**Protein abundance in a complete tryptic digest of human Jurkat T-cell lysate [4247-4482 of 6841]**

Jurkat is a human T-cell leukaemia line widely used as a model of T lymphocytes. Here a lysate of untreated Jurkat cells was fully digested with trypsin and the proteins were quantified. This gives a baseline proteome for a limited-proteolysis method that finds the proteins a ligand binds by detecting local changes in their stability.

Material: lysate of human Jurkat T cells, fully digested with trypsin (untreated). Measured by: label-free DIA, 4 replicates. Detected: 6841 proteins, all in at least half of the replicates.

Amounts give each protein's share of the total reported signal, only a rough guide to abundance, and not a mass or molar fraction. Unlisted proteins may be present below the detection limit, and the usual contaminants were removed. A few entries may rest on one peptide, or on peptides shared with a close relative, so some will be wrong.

rank,gene_name,protein_id,protein_name,abundance (ppm)
4247,MAP7,Q14244,Ensconsin,11
4248,H1-0,P07305,Histone H1.0,11
4249,PRC1,O43663,Protein regulator of cytokinesis 1,11
4250,ARPP21,Q9UBL0,cAMP-regulated phosphoprotein 21,11
4251,NSUN4,Q96CB9,5-cytosine rRNA methyltransferase NSUN4,11
4252,ABI3,Q9P2A4,ABI gene family member 3,11
4253,TP53I3,Q53FA7,Quinone oxidoreductase PIG3,11
4254,PPCDC,Q96CD2,Phosphopantothenoylcysteine decarboxylase,11
4255,NAAA,Q02083,N-acylethanolamine-hydrolyzing acid amidase,11
4256,SRGAP2,O75044,SLIT-ROBO Rho GTPase-activating protein 2,11
4257,POLE4,Q9NR33,DNA polymerase epsilon subunit 4,11
4258,CHCHD4,Q8N4Q1,Mitochondrial intermembrane space import and assembly protein 40,11
4259,SIRT5,Q9NXA8,"NAD-dependent protein deacylase sirtuin-5, mitochondrial",11
4260,PBX2,P40425,Pre-B-cell leukemia transcription factor 2,11
4261,MINDY3,Q9H8M7,Ubiquitin carboxyl-terminal hydrolase MINDY-3,11
4262,NDEL1,Q9GZM8,Nuclear distribution protein nudE-like 1,11
4263,HCLS1,P14317,Hematopoietic lineage cell-specific protein,11
4264,ZMYM4,Q5VZL5,Zinc finger MYM-type protein 4,11
4265,DNAJC19,Q96DA6,Mitochondrial import inner membrane translocase subunit TIM14,11
4266,MIA2,Q96PC5,Melanoma inhibitory activity protein 2,11
4267,NDUFB10,O96000,NADH dehydrogenase [ubiquinone] 1 beta subcomplex subunit 10,11
4268,ERC1,Q8IUD2,ELKS/Rab6-interacting/CAST family member 1,11
4269,EIF5A2,Q9GZV4,Eukaryotic translation initiation factor 5A-2,11
4270,PDK1,Q15118,"[Pyruvate dehydrogenase (acetyl-transferring)] kinase isozyme 1, mitochondrial",11
4271,CD226,Q15762,CD226 antigen,11
4272,JMY,Q8N9B5,Junction-mediating and -regulatory protein,11
4273,WDR37,Q9Y2I8,WD repeat-containing protein 37,11
4274,CHI3L2,Q15782,Chitinase-3-like protein 2,11
4275,MYO5A,Q9Y4I1,Unconventional myosin-Va,11
4276,RABAC1,Q9UI14,Prenylated Rab acceptor protein 1,11
4277,CHN1,P15882,N-chimaerin,11
4278,PARP10,Q53GL7,Protein mono-ADP-ribosyltransferase PARP10,11
4279,CC2D1B,Q5T0F9,Coiled-coil and C2 domain-containing protein 1B,11
4280,EGLN1,Q9GZT9,Egl nine homolog 1,11
4281,RAB6D,Q53S08,Ras-related protein Rab-6D,11
4282,INTS2,Q9H0H0,Integrator complex subunit 2,11
4283,YTHDC2,Q9H6S0,3'-5' RNA helicase YTHDC2,11
4284,GIMAP1,Q8WWP7,GTPase IMAP family member 1,11
4285,FSD1,Q9BTV5,Fibronectin type III and SPRY domain-containing protein 1,11
4286,CARS2,Q9HA77,"Probable cysteine--tRNA ligase, mitochondrial",11
4287,C4A/C4B,P0C0L4,Complement C4-A,11
4288,KAT7,O95251,Histone acetyltransferase KAT7,11
4289,ARB2A,Q8WUF8,Cotranscriptional regulator ARB2A,11
4290,MKNK1,Q9BUB5,MAP kinase-interacting serine/threonine-protein kinase 1,11
4291,HDAC7,Q8WUI4,Histone deacetylase 7,11
4292,NFATC2,Q13469,"Nuclear factor of activated T-cells, cytoplasmic 2",11
4293,ZNHIT6,Q9NWK9,Box C/D snoRNA protein 1,11
4294,KIAA0930,Q6ICG6,Uncharacterized protein KIAA0930,11
4295,ZNF330,Q9Y3S2,Zinc finger protein 330,11
4296,DENND4C,Q5VZ89,DENN domain-containing protein 4C,11
4297,RPP21,Q9H633,Ribonuclease P protein subunit p21,11
4298,TSPYL1,Q9H0U9,Testis-specific Y-encoded-like protein 1,11
4299,SLTM,Q9NWH9,SAFB-like transcription modulator,11
4300,ZNF318,Q5VUA4,Zinc finger protein 318,11
4301,GOLGA2,Q08379,Golgin subfamily A member 2,11
4302,UNC119,Q13432,Protein unc-119 homolog A,11
4303,BRMS1,Q9HCU9,Breast cancer metastasis-suppressor 1,11
4304,UTP25,Q68CQ4,U3 small nucleolar RNA-associated protein 25 homolog,11
4305,TUBGCP6,Q96RT7,Gamma-tubulin complex component 6,11
4306,SERGEF,Q9UGK8,Secretion-regulating guanine nucleotide exchange factor,11
4307,AP3M2,P53677,AP-3 complex subunit mu-2,11
4308,SLC25A12,O75746,"Electrogenic aspartate/glutamate antiporter SLC25A12, mitochondrial",11
4309,GRAP,Q13588,GRB2-related adapter protein,11
4310,HINT3,Q9NQE9,Adenosine 5'-monophosphoramidase HINT3,11
4311,PANK3,Q9H999,Pantothenate kinase 3,11
4312,MAPK12,P53778,Mitogen-activated protein kinase 12,11
4313,STARD10,Q9Y365,START domain-containing protein 10,11
4314,EZH2,Q15910,Histone-lysine N-methyltransferase EZH2,11
4315,IFT22,Q9H7X7,Intraflagellar transport protein 22 homolog,11
4316,TDG,Q13569,G/T mismatch-specific thymine DNA glycosylase,11
4317,RFK,Q969G6,Riboflavin kinase,11
4318,ATPAF1,Q5TC12,ATP synthase mitochondrial F1 complex assembly factor 1,11
4319,MTCH1,Q9NZJ7,Mitochondrial carrier homolog 1,11
4320,NIBAN1,Q9BZQ8,Protein Niban 1,11
4321,TRPC4AP,Q8TEL6,Short transient receptor potential channel 4-associated protein,11
4322,SLFN11,Q7Z7L1,Schlafen family member 11,11
4323,C3orf38,Q5JPI3,Uncharacterized protein C3orf38,11
4324,NAA38,Q9BRA0,"N-alpha-acetyltransferase 38, NatC auxiliary subunit",11
4325,LYSMD1,Q96S90,LysM and putative peptidoglycan-binding domain-containing protein 1,11
4326,DENND4A,Q7Z401,C-myc promoter-binding protein,11
4327,TMEM167A,Q8TBQ9,Protein kish-A,11
4328,SLC11A2,P49281,Natural resistance-associated macrophage protein 2,11
4329,TMOD2,Q9NZR1,Tropomodulin-2,11
4330,CD46,P15529,Membrane cofactor protein,11
4331,NIPBL,Q6KC79,Nipped-B-like protein,11
4332,ERG28,Q9UKR5,Ergosterol biosynthetic protein 28 homolog,11
4333,ATE1,O95260,Arginyl-tRNA--protein transferase 1,11
4334,NSMAF,Q92636,Protein FAN,11
4335,SPOUT1,Q5T280,28S rRNA (uridine-N(3))-methyltransferase,11
4336,TLK1,Q9UKI8,Serine/threonine-protein kinase tousled-like 1,11
4337,SPCS3,P61009,Signal peptidase complex subunit 3,11
4338,POLR3K,Q9Y2Y1,DNA-directed RNA polymerase III subunit RPC10,11
4339,FCF1,Q9Y324,rRNA-processing protein FCF1 homolog,11
4340,USP16,Q9Y5T5,Ubiquitin carboxyl-terminal hydrolase 16,11
4341,PDK3,Q15120,"[Pyruvate dehydrogenase (acetyl-transferring)] kinase isozyme 3, mitochondrial",11
4342,STXBP5,Q5T5C0,Syntaxin-binding protein 5,11
4343,AP4S1,Q9Y587,AP-4 complex subunit sigma-1,11
4344,ALDH4A1,P30038,"Delta-1-pyrroline-5-carboxylate dehydrogenase, mitochondrial",11
4345,DBT,P11182,"Lipoamide acyltransferase component of branched-chain alpha-keto acid dehydrogenase complex, mitochondrial",11
4346,ANAPC10,Q9UM13,Anaphase-promoting complex subunit 10,11
4347,WDR81,Q562E7,WD repeat-containing protein 81,11
4348,ANKLE1,Q8NAG6,Ankyrin repeat and LEM domain-containing protein 1,11
4349,HPS6,Q86YV9,BLOC-2 complex member HPS6,11
4350,CASP9,P55211,Caspase-9,11
4351,CASC3,O15234,Protein CASC3,11
4352,UTRN,P46939,Utrophin,11
4353,TMEM11,P17152,"Transmembrane protein 11, mitochondrial",11
4354,RPP40,O75818,Ribonuclease P protein subunit p40,10
4355,USP3,Q9Y6I4,Ubiquitin carboxyl-terminal hydrolase 3,10
4356,IMP3,Q9NV31,U3 small nucleolar ribonucleoprotein protein IMP3,10
4357,KBTBD4,Q9NVX7,Kelch repeat and BTB domain-containing protein 4,10
4358,NSUN6,Q8TEA1,tRNA (cytosine(72)-C(5))-methyltransferase NSUN6,10
4359,FBXO38,Q6PIJ6,F-box only protein 38,10
4360,SPART,Q8N0X7,Spartin,10
4361,CENPF,P49454,Centromere protein F,10
4362,SIRT6,Q8N6T7,NAD-dependent protein deacylase sirtuin-6,10
4363,GNA15,P30679,Guanine nucleotide-binding protein subunit alpha-15,10
4364,NUSAP1,Q9BXS6,Nucleolar and spindle-associated protein 1,10
4365,AURKAIP1,Q9NWT8,Small ribosomal subunit protein mS38,10
4366,NKAP,Q8N5F7,NF-kappa-B-activating protein,10
4367,ATP11B,Q9Y2G3,Phospholipid-transporting ATPase IF,10
4368,SDR39U1,Q9NRG7,Epimerase family protein SDR39U1,10
4369,EMC6,Q9BV81,ER membrane protein complex subunit 6,10
4370,TRIM26,Q12899,Tripartite motif-containing protein 26,10
4371,FAM117B,Q6P1L5,Protein FAM117B,10
4372,PAPOLG,Q9BWT3,Poly(A) polymerase gamma,10
4373,MCCC1,Q96RQ3,"Methylcrotonoyl-CoA carboxylase subunit alpha, mitochondrial",10
4374,ESCO2,Q56NI9,N-acetyltransferase ESCO2,10
4375,CENPS,Q8N2Z9,Centromere protein S,10
4376,GEMIN7,Q9H840,Gem-associated protein 7,10
4377,ACOT8,O14734,Acyl-coenzyme A thioesterase 8,10
4378,CDKAL1,Q5VV42,Threonylcarbamoyladenosine tRNA methylthiotransferase,10
4379,NFS1,Q9Y697,Cysteine desulfurase,10
4380,NEO1,Q92859,Neogenin,10
4381,R3HDM1,Q15032,R3H domain-containing protein 1,10
4382,CKAP2,Q8WWK9,Cytoskeleton-associated protein 2,10
4383,SIVA1,O15304,Apoptosis regulatory protein Siva,10
4384,B3GLCT,Q6Y288,"Beta-1,3-glucosyltransferase",10
4385,MKLN1,Q9UL63,Muskelin,10
4386,NCBP3,Q53F19,Nuclear cap-binding protein subunit 3,10
4387,TMEM192,Q8IY95,Transmembrane protein 192,10
4388,MRPL53,Q96EL3,Large ribosomal subunit protein mL53,10
4389,ANKRD49,Q8WVL7,Ankyrin repeat domain-containing protein 49,10
4390,FOXRED1,Q96CU9,FAD-dependent oxidoreductase domain-containing protein 1,10
4391,BRD1,O95696,Bromodomain-containing protein 1,10
4392,NDUFB7,P17568,NADH dehydrogenase [ubiquinone] 1 beta subcomplex subunit 7,10
4393,UTP14A,Q9BVJ6,U3 small nucleolar RNA-associated protein 14 homolog A,10
4394,OPA3,Q9H6K4,Optic atrophy 3 protein,10
4395,POLM,Q9NP87,DNA-directed DNA/RNA polymerase mu,10
4396,EOGT,Q5NDL2,EGF domain-specific O-linked N-acetylglucosamine transferase,10
4397,TAF9B,Q9HBM6,Transcription initiation factor TFIID subunit 9B,10
4398,IKZF2,Q9UKS7,Zinc finger protein Helios,10
4399,SVIP,Q8NHG7,Small VCP/p97-interacting protein,10
4400,NHEJ1,Q9H9Q4,Non-homologous end-joining factor 1,10
4401,NCLN,Q969V3,BOS complex subunit NCLN,10
4402,DECR2,Q9NUI1,"Peroxisomal 2,4-dienoyl-CoA reductase [(3E)-enoyl-CoA-producing]",10
4403,HEBP1,Q9NRV9,Heme-binding protein 1,10
4404,METTL2B,Q6P1Q9,tRNA N(3)-cytidine methyltransferase METTL2B,10
4405,NDUFB3,O43676,NADH dehydrogenase [ubiquinone] 1 beta subcomplex subunit 3,10
4406,ITCH,Q96J02,E3 ubiquitin-protein ligase Itchy homolog,10
4407,DNAJC3,Q13217,DnaJ homolog subfamily C member 3,10
4408,AGAP3,Q96P47,"Arf-GAP with GTPase, ANK repeat and PH domain-containing protein 3",10
4409,TSPAN15,O95858,Tetraspanin-15,10
4410,NDUFS5,O43920,NADH dehydrogenase [ubiquinone] iron-sulfur protein 5,10
4411,STX4,Q12846,Syntaxin-4,10
4412,CCDC91,Q7Z6B0,Coiled-coil domain-containing protein 91,10
4413,USP28,Q96RU2,Ubiquitin carboxyl-terminal hydrolase 28,10
4414,SMG9,Q9H0W8,Nonsense-mediated mRNA decay factor SMG9,10
4415,DCAF5,Q96JK2,DDB1- and CUL4-associated factor 5,10
4416,SH3RF1,Q7Z6J0,E3 ubiquitin-protein ligase SH3RF1,10
4417,GTF2H5,Q6ZYL4,General transcription factor IIH subunit 5,10
4418,RPS6KB2,Q9UBS0,Ribosomal protein S6 kinase beta-2,10
4419,FBXL15,Q9H469,F-box/LRR-repeat protein 15,10
4420,GK,P32189,Glycerol kinase,10
4421,FPGS,Q05932,"Folylpolyglutamate synthase, mitochondrial",10
4422,GPN2,Q9H9Y4,GPN-loop GTPase 2,10
4423,TTI2,Q6NXR4,TELO2-interacting protein 2,10
4424,RHOF,Q9HBH0,Rho-related GTP-binding protein RhoF,10
4425,TMEM30A,Q9NV96,Cell cycle control protein 50A,10
4426,YDJC,A8MPS7,Carbohydrate deacetylase,10
4427,TRAPPC2/TRAPPC2B,P0DI81,Trafficking protein particle complex subunit 2,10
4428,TMEM65,Q6PI78,Transmembrane protein 65,10
4429,PAN3,Q58A45,PAN2-PAN3 deadenylation complex subunit PAN3,10
4430,PRR36,Q9H6K5,Proline-rich protein 36,10
4431,LEMD2,Q8NC56,LEM domain-containing protein 2,10
4432,RICTOR,Q6R327,Rapamycin-insensitive companion of mTOR,10
4433,MAIP1,Q8WWC4,"m-AAA protease-interacting protein 1, mitochondrial",10
4434,PPP1R11,O60927,E3 ubiquitin-protein ligase PPP1R11,10
4435,TRAF3IP3,Q9Y228,TRAF3-interacting JNK-activating modulator,10
4436,MRPS30,Q9NP92,Large ribosomal subunit protein mL65,10
4437,BLM,P54132,RecQ-like DNA helicase BLM,10
4438,NOL10,Q9BSC4,Nucleolar protein 10,10
4439,MED6,O75586,Mediator of RNA polymerase II transcription subunit 6,10
4440,RARS2,Q5T160,"Probable arginine--tRNA ligase, mitochondrial",10
4441,CDC34,P49427,Ubiquitin-conjugating enzyme E2 R1,10
4442,CMPK2,Q5EBM0,"UMP-CMP kinase 2, mitochondrial",10
4443,NUP210,Q8TEM1,Nuclear pore membrane glycoprotein 210,10
4444,ZNF526,Q8TF50,Zinc finger protein 526,10
4445,CTIF,O43310,CBP80/20-dependent translation initiation factor,10
4446,TRADD,Q15628,Tumor necrosis factor receptor type 1-associated DEATH domain protein,10
4447,TBC1D10C,Q8IV04,Carabin,10
4448,MRPL4,Q9BYD3,Large ribosomal subunit protein uL4m,10
4449,DPCD,Q9BVM2,Protein DPCD,10
4450,DGCR8,Q8WYQ5,Microprocessor complex subunit DGCR8,10
4451,LPCAT1,Q8NF37,Lysophosphatidylcholine acyltransferase 1,10
4452,RAP1GAP,P47736,Rap1 GTPase-activating protein 1,9.9
4453,SMCR8,Q8TEV9,Guanine nucleotide exchange protein SMCR8,9.9
4454,ACSL1,P33121,Long-chain-fatty-acid--CoA ligase 1,9.9
4455,EIF4ENIF1,Q9NRA8,Eukaryotic translation initiation factor 4E transporter,9.9
4456,NDUFA3,O95167,NADH dehydrogenase [ubiquinone] 1 alpha subcomplex subunit 3,9.9
4457,KCTD5,Q9NXV2,BTB/POZ domain-containing protein KCTD5,9.9
4458,NFATC2IP,Q8NCF5,NFATC2-interacting protein,9.9
4459,ZNF638,Q14966,Zinc finger protein 638,9.9
4460,CDC42BPB,Q9Y5S2,Serine/threonine-protein kinase MRCK beta,9.9
4461,SPCS1,Q9Y6A9,Signal peptidase complex subunit 1,9.9
4462,PSD4,Q8NDX1,PH and SEC7 domain-containing protein 4,9.9
4463,INTS15,Q96N11,Integrator complex subunit 15,9.9
4464,TTC9,Q92623,Tetratricopeptide repeat protein 9A,9.9
4465,EEF2K,O00418,Eukaryotic elongation factor 2 kinase,9.9
4466,TCEAL1,Q15170,Transcription elongation factor A protein-like 1,9.9
4467,CBR4,Q8N4T8,3-oxoacyl-[acyl-carrier-protein] reductase,9.9
4468,SAMD1,Q6SPF0,Sterile alpha motif domain-containing protein 1,9.9
4469,UQCRQ,O14949,Cytochrome b-c1 complex subunit 8,9.8
4470,MED28,Q9H204,Mediator of RNA polymerase II transcription subunit 28,9.8
4471,TOR1B,O14657,Torsin-1B,9.8
4472,RAB9B,Q9NP90,Ras-related protein Rab-9B,9.8
4473,ZNF813/ZNF761,Q6ZN06,Zinc finger protein 813,9.8
4474,MAX,P61244,Protein max,9.8
4475,DMAC2L,Q99766,"ATP synthase subunit s, mitochondrial",9.8
4476,SCAMP4,Q969E2,Secretory carrier-associated membrane protein 4,9.8
4477,TIMM10,P62072,Mitochondrial import inner membrane translocase subunit Tim10,9.8
4478,CMTM6,Q9NX76,CKLF-like MARVEL transmembrane domain-containing protein 6,9.8
4479,HPGD,P15428,15-hydroxyprostaglandin dehydrogenase [NAD(+)],9.8
4480,MTCL2,O94964,Microtubule cross-linking factor 2,9.8
4481,RRP7A,Q9Y3A4,Ribosomal RNA-processing protein 7 homolog A,9.8
4482,SSBP2,P81877,Single-stranded DNA-binding protein 2,9.7